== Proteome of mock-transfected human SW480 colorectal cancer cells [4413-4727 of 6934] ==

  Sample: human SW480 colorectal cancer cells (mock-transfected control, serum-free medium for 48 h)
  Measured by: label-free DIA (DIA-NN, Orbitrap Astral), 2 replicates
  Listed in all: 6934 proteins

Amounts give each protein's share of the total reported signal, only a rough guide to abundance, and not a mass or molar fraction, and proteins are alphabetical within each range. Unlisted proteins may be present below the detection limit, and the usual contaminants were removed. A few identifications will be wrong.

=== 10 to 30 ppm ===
Mitochondrial potassium channel ATP-binding subunit (ABCB8); Tyrosine-protein kinase ABL2 (ABL2); Acyl-CoA dehydrogenase family member 10 (ACAD10); Lysophosphatidic acid phosphatase type 6 (ACP6); Actin-related protein 6 (ACTR6); Adenosine deaminase (ADA); Disintegrin and metalloproteinase domain-containing protein 15 (ADAM15); AFG1-like ATPase (AFG1L); 1-acyl-sn-glycerol-3-phosphate acyltransferase epsilon (AGPAT5); Agrin (AGRN); Protein AHNAK2 (AHNAK2); Dol-P-Glc:Glc(2)Man(9)GlcNAc(2)-PP-Dol alpha-1,2-glucosyltransferase (ALG10); Alpha-1,2-mannosyltransferase ALG9 (ALG9); Alpha-ketoglutarate-dependent dioxygenase alkB homolog 4 (ALKBH4); Anaphase-promoting complex subunit 10 (ANAPC10); Serine/threonine-protein phosphatase 6 regulatory ankyrin repeat subunit A (ANKRD28); Rho guanine nucleotide exchange factor 10 (ARHGEF10).
Rho guanine nucleotide exchange factor 18 (ARHGEF18); Rho guanine nucleotide exchange factor 5 (ARHGEF5); E3 ubiquitin-protein ligase ARIH2 (ARIH2); Damage-control phosphatase ARMT1 (ARMT1); Arf-GAP with SH3 domain, ANK repeat and PH domain-containing protein 1 (ASAP1); Activating signal cointegrator 1 complex subunit 1 (ASCC1); Histone chaperone ASF1B (ASF1B); Atlastin-1 (ATL1); ATR-interacting protein (ATRIP); Axin-2 (AXIN2); Beta-1,3-galactosyltransferase 6 (B3GALT6); Galactosylgalactosylxylosylprotein 3-beta-glucuronosyltransferase 3 (B3GAT3); N-acetyllactosaminide beta-1,3-N-acetylglucosaminyltransferase 2 (B3GNT2); Beta-1,4-galactosyltransferase 1 (B4GALT1); Bromodomain adjacent to zinc finger domain protein 2A (BAZ2A); Dehydrogenase/reductase SDR family member 6 (BDH2); Serine hydrolase BPHL (BPHL).
Bromodomain-containing protein 3 (BRD3); Peregrin (BRPF1); Mitochondrial protein C2orf69 (C2orf69); UPF0415 protein C7orf25 (C7orf25); Caspase activity and apoptosis inhibitor 1 (CAAP1); Calmodulin-regulated spectrin-associated protein 3 (CAMSAP3); Caspase-7 (CASP7); Caveolin-1 (CAV1); Chromobox protein homolog 2 (CBX2); Cyclin-Y (CCNY); CD81 antigen (CD81); Cell division cycle-associated protein 2 (CDCA2); Cyclin-dependent kinase 11A (CDK11A); Cyclin-dependent kinase 12 (CDK12); Cyclin-dependent kinase 13 (CDK13); Threonylcarbamoyladenosine tRNA methylthiotransferase (CDKAL1); Centrosomal protein of 131 kDa (CEP131).
Centrosomal protein of 170 kDa protein B (CEP170B); Centrosomal protein of 78 kDa (CEP78); Centrin-2 (CETN2); Glutathione-specific gamma-glutamylcyclotransferase 2 (CHAC2); Rab proteins geranylgeranyltransferase component A 2 (CHML); CDGSH iron-sulfur domain-containing protein 1 (CISD1); Dual specificity protein kinase CLK3 (CLK3); Lipid scramblase CLPTM1L (CLPTM1L); Metal transporter CNNM3 (CNNM3); CCR4-NOT transcription complex subunit 2 (CNOT2); Protein cordon-bleu (COBL); Conserved oligomeric Golgi complex subunit 6 (COG6); COMM domain-containing protein 7 (COMMD7); COMM domain-containing protein 9 (COMMD9); Cartilage oligomeric matrix protein (COMP); Catechol O-methyltransferase (COMT); Catechol O-methyltransferase domain-containing protein 1 (COMTD1).
COP9 signalosome complex subunit 8 (COPS8); NADPH-dependent 3-demethoxyubiquinone 3-hydroxylase, mitochondrial (COQ7); Atypical kinase COQ8A, mitochondrial (COQ8A); Cytochrome c oxidase assembly protein COX19 (COX19); Protein disulfide isomerase CRELD2 (CRELD2); CXXC-type zinc finger protein 5 (CXXC5); Death-associated protein 1 (DAP); DDB1- and CUL4-associated factor 16 (DCAF16); mRNA-decapping enzyme 1B (DCP1B); Epithelial discoidin domain-containing receptor 1 (DDR1); Probable ATP-dependent RNA helicase DDX28 (DDX28); Differentially expressed in FDCP 6 homolog (DEF6); Dihydroorotate dehydrogenase (quinone), mitochondrial (DHODH); Probable ATP-dependent RNA helicase DHX34 (DHX34); Diphthine methyl ester synthase (DPH5); Probable C-mannosyltransferase DPY19L4 (DPY19L4); Desmoglein-2 (DSG2).
Dual serine/threonine and tyrosine protein kinase (DSTYK); tRNA-dihydrouridine(20) synthase [NAD(P)+]-like (DUS2); RNA/RNP complex-1-interacting phosphatase (DUSP11); Transcription factor E2F4 (E2F4); Histone-lysine N-methyltransferase EHMT1 (EHMT1); RNA polymerase II elongation factor ELL (ELL); BRCA2-interacting transcriptional repressor EMSY (EMSY); Mitochondrial enolase superfamily member 1 (ENOSF1); Bis(5'-adenosyl)-triphosphatase ENPP4 (ENPP4); Ectonucleoside triphosphate diphosphohydrolase 8 (ENTPD8); Mammalian ependymin-related protein 1 (EPDR1); Endoplasmic reticulum lectin 1 (ERLEC1); N-acetyltransferase ESCO1 (ESCO1); Electron transfer flavoprotein regulatory factor 1 (ETFRF1); ETS translocation variant 3 (ETV3); Protein FAM118B (FAM118B); Constitutive coactivator of peroxisome proliferator-activated receptor gamma (FAM120B).
Protein FAM83F (FAM83F); Fanconi anemia group B protein (FANCB); Flotillin-1 (FLOT1); Fibronectin type III domain-containing protein 3B (FNDC3B); Forkhead box protein J3 (FOXJ3); Protein furry homolog (FRY); GA-binding protein subunit beta-1 (GABPB1); Gigaxonin (GAN); GRB10-interacting GYF protein 1 (GIGYF1); Beta-galactosidase-1-like protein 2 (GLB1L2); Glutaredoxin-2, mitochondrial (GLRX2); Glutaminase liver isoform, mitochondrial (GLS2); Bifunctional UDP-N-acetylglucosamine 2-epimerase/N-acetylmannosamine kinase (GNE); G patch domain-containing protein 11 (GPATCH11); Golgi pH regulator A (GPR89A/GPR89B); Glutathione S-transferase C-terminal domain-containing protein (GSTCD); HAUS augmin-like complex subunit 4 (HAUS4).
HAUS augmin-like complex subunit 8 (HAUS8); Probable E3 ubiquitin-protein ligase HERC1 (HERC1); Holliday junction recognition protein (HJURP); Porphobilinogen deaminase (HMBS); Protein Hook homolog 3 (HOOK3); BLOC-2 complex member HPS6 (HPS6); Heat shock 70 kDa protein 13 (HSPA13); Probable gluconokinase (IDNK); Intraflagellar transport protein 74 homolog (IFT74); Intraflagellar transport protein 81 homolog (IFT81); Insulin-like growth factor-binding protein 3 (IGFBP3); U3 small nucleolar ribonucleoprotein protein IMP4 (IMP4); Phosphatidylinositol 3,4,5-trisphosphate 5-phosphatase 1 (INPP5D); Integrator complex subunit 12 (INTS12); Integrator complex subunit 2 (INTS2); Integrin beta-1-binding protein 1 (ITGB1BP1); Histone acetyltransferase KAT2A (KAT2A).
Kelch repeat and BTB domain-containing protein 4 (KBTBD4); Lysine-specific demethylase 3A (KDM3A); KH domain-containing, RNA-binding, signal transduction-associated protein 3 (KHDRBS3); Kinesin-like protein KIF13B (KIF13B); Lysine-rich nucleolar protein 1 (KNOP1); LETM1 domain-containing protein 1 (LETMD1); Leucine-rich repeat and calponin homology domain-containing protein 4 (LRCH4); LysM and putative peptidoglycan-binding domain-containing protein 2 (LYSMD2); Metastasis-associated in colon cancer protein 1 (MACC1); MAP kinase-activating death domain protein (MADD); Mitogen-activated protein kinase kinase kinase 2 (MAP3K2); Methylmalonyl-CoA epimerase, mitochondrial (MCEE); Guanine nucleotide exchange factor DBS (MCF2L); Mitochondrial calcium uniporter regulator 1 (MCUR1); Mediator of RNA polymerase II transcription subunit 20 (MED20); Mediator of RNA polymerase II transcription subunit 27 (MED27); Mitofusin-2 (MFN2).
E3 ubiquitin-protein ligase Midline-1 (MID1); Protein Mis18-alpha (MIS18A); Protein ENL (MLLT1); Target of rapamycin complex subunit LST8 (MLST8); Max-like protein X (MLX); MAGUK p55 subfamily member 3 (MPP3); MORF4 family-associated protein 1 (MRFAP1); MRG/MORF4L-binding protein (MRGBP); Large ribosomal subunit protein mL42 (MRPL42); Small ribosomal subunit protein mS25 (MRPS25); Myocardin-related transcription factor B (MRTFB); Protein misato homolog 1 (MSTO1); Microtubule cross-linking factor 1 (MTCL1); Microtubule cross-linking factor 2 (MTCL2); Mevalonate kinase (MVK); Unconventional myosin-Va (MYO5A); Unconventional myosin-Vc (MYO5C).
Unconventional myosin-IXb (MYO9B); N-alpha-acetyltransferase 40 (NAA40); Alpha-N-acetylgalactosaminidase (NAGA); Alpha-N-acetylglucosaminidase (NAGLU); Condensin-2 complex subunit H2 (NCAPH2); NCK-interacting protein with SH3 domain (NCKIPSD); NADH dehydrogenase [ubiquinone] 1 beta subcomplex subunit 1 (NDUFB1); Protein NEDD1 (NEDD1); Nuclear factor NF-kappa-B p105 subunit (NFKB1); NF-kappa-B inhibitor alpha (NFKBIA); Protein NipSnap homolog 1 (NIPSNAP1); Palmitoleoyl-protein carboxylesterase NOTUM (NOTUM); COUP transcription factor 2 (NR2F2); Nurim (NRM); Non-structural maintenance of chromosomes element 1 homolog (NSMCE1); 5'-nucleotidase domain-containing protein 2 (NT5DC2); 5'-nucleotidase domain-containing protein 3 (NT5DC3).
ATPase PAAT (PAAT); Serine/threonine-protein kinase PAK 1 (PAK1); mRNA (2'-O-methyladenosine-N(6)-)-methyltransferase (PCIF1); All trans-polyprenyl-diphosphate synthase PDSS2 (PDSS2); PDZ domain-containing protein 11 (PDZD11); Peroxisomal targeting signal 1 receptor (PEX5); Lysine-specific demethylase PHF2 (PHF2); Phosphorylase b kinase regulatory subunit alpha, skeletal muscle isoform (PHKA1); Phosphorylase b kinase regulatory subunit alpha, liver isoform (PHKA2); 1-phosphatidylinositol 4,5-bisphosphate phosphodiesterase delta-1 (PLCD1); Pleckstrin homology domain-containing family F member 1 (PLEKHF1); Polyisoprenoid diphosphate/phosphate phosphohydrolase PLPP6 (PLPP6); Protein O-glucosyltransferase 2 (POGLUT2); DNA polymerase beta (POLB); DNA-directed RNA polymerases I, II, and III subunit RPABC5 (POLR2L); DNA-directed RNA polymerase III subunit RPC7 (POLR3G); DNA-directed RNA polymerase III subunit RPC10 (POLR3K).
Neurabin-1 (PPP1R9A); cAMP-dependent protein kinase catalytic subunit beta (PRKACB); cAMP-dependent protein kinase type I-beta regulatory subunit (PRKAR1B); Serine/threonine-protein kinase D2 (PRKD2); Mitochondrial ribonuclease P catalytic subunit (PRORP); Pre-mRNA-processing factor 39 (PRPF39); Focal adhesion kinase 1 (PTK2); KH domain-containing RNA-binding protein QKI (QKI); Glutamyl-tRNA(Gln) amidotransferase subunit A, mitochondrial (QRSL1); Ras-related protein Rab-7L1 (RAB29); E3 ubiquitin-protein ligase RAD18 (RAD18); Ras-related protein Ral-A (RALA); Ran-binding protein 10 (RANBP10); Ran-binding protein 9 (RANBP9); Rap guanine nucleotide exchange factor 6 (RAPGEF6); Putative RNA-binding protein 15B (RBM15B); Recombining binding protein suppressor of hairless (RBPJ).
ATP-dependent DNA helicase Q5 (RECQL5); RANBP2-like and GRIP domain-containing protein 5/6 (RGPD5); Regulator of G-protein signaling 10 (RGS10); Inactive rhomboid protein 2 (RHBDF2); Rho-related GTP-binding protein RhoD (RHOD); Chaperone Ric-8B (RIC8B); Regulator of MON1-CCZ1 complex (RMC1); Required for meiotic nuclear division protein 1 homolog (RMND1); E3 ubiquitin-protein ligase RNF128 (RNF128); E3 ubiquitin-protein ligase RNF220 (RNF220); Inactive tyrosine-protein kinase transmembrane receptor ROR1 (ROR1); Ribonuclease P protein subunit p40 (RPP40); Syndecan-4 (SDC4); Protein transport protein Sec24B (SEC24B); Protein transport protein Sec24D (SEC24D); Protein adenylyltransferase SelO, mitochondrial (SELENOO); Histone-lysine N-methyltransferase SETD2 (SETD2).
Probable helicase senataxin (SETX); Splicing factor, suppressor of white-apricot homolog (SFSWAP); Protein Shroom1 (SHROOM1); NAD-dependent protein deacetylase sirtuin-1 (SIRT1); SKA complex subunit 1 (SKA1); Sialin (SLC17A5); Proton-coupled zinc antiporter SLC30A5 (SLC30A5); Proton-coupled zinc antiporter SLC30A9, mitochondrial (SLC30A9); Sodium bicarbonate cotransporter 3 (SLC4A7); Y+L amino acid transporter 2 (SLC7A6); Pre-mRNA-splicing factor SLU7 (SLU7); Serine/threonine-protein kinase SMG1 (SMG1); E3 ubiquitin-protein ligase SMURF1 (SMURF1); Small nuclear ribonucleoprotein F (SNRPF); Sterol O-acyltransferase 1 (SOAT1); Superoxide dismutase [Cu-Zn] (SOD1); Transcription factor Sp3 (SP3).
Spermatogenesis-associated serine-rich protein 2 (SPATS2); Msx2-interacting protein (SPEN); SPRY domain-containing protein 7 (SPRYD7); Sequestosome-1 (SQSTM1); Signal recognition particle 19 kDa protein (SRP19); Signal transducer and activator of transcription 6 (STAT6); Stathmin-3 (STMN3); Stomatin (STOM); Receptor for retinol uptake STRA6 (STRA6); Syntaxin-3 (STX3); Extracellular sulfatase Sulf-2 (SULF2); Synaptojanin-1 (SYNJ1); Transcription initiation factor TFIID subunit 1 (TAF1); Transcription initiation factor TFIID subunit 10 (TAF10); TATA box-binding protein-associated factor RNA polymerase I subunit A (TAF1A); Transcription initiation factor TFIID subunit 4 (TAF4); tRNA (guanosine(18)-2'-O)-methyltransferase TARBP1 (TARBP1).
RISC-loading complex subunit TARBP2 (TARBP2); Tax1-binding protein 1 (TAX1BP1); TBC1 domain family member 10B (TBC1D10B); Transcription elongation factor A protein 3 (TCEA3); Tudor domain-containing protein 7 (TDRD7); Threonine synthase-like 1 (THNSL1); Complex I assembly factor TIMMDC1, mitochondrial (TIMMDC1); Transmembrane protein 181 (TMEM181); Trimethyllysine dioxygenase, mitochondrial (TMLHE); Tensin-3 (TNS3); Target of Myb1 membrane trafficking protein (TOM1); DNA topoisomerase I, mitochondrial (TOP1MT); DNA topoisomerase 3-beta-1 (TOP3B); DNA topoisomerase 2-binding protein 1 (TOPBP1); Trafficking protein particle complex subunit 12 (TRAPPC12); E3 ubiquitin-protein ligase TRIM11 (TRIM11); E3 ubiquitin-protein ligase TRIM65 (TRIM65).
tRNA:m(4)X modification enzyme TRM13 homolog (TRMT13); tRNA (adenine(58)-N(1))-methyltransferase, mitochondrial (TRMT61B); Tastin (TROAP); Tumor suppressor candidate 2 (TUSC2); tRNA wybutosine-synthesizing protein 5 (TYW5); E3 ubiquitin-protein ligase UBR1 (UBR1); Ubiquitin-fold modifier 1 (UFM1); BRCA1-A complex subunit RAP80 (UIMC1); Upstream stimulatory factor 2 (USF2); U3 small nucleolar RNA-associated protein 15 homolog (UTP15); rRNA-processing protein UTP23 homolog (UTP23); Vacuolar protein sorting-associated protein 72 homolog (VPS72); WW domain-binding protein 4 (WBP4); WD repeat and coiled-coil-containing protein (WDCP); WD repeat and FYVE domain-containing protein 1 (WDFY1); WD repeat-containing protein 13 (WDR13); WD repeat-containing protein 41 (WDR41).
Integrator complex assembly factor WDR73 (WDR73); WAS/WASL-interacting protein family member 2 (WIPF2); WD repeat domain phosphoinositide-interacting protein 1 (WIPI1); WD repeat-containing protein WRAP73 (WRAP73); Protein YIF1B (YIF1B); Protein YIPF6 (YIPF6); Threonylcarbamoyl-AMP synthase (YRDC); YTH domain-containing protein 1 (YTHDC1); Palmitoyltransferase ZDHHC13 (ZDHHC13).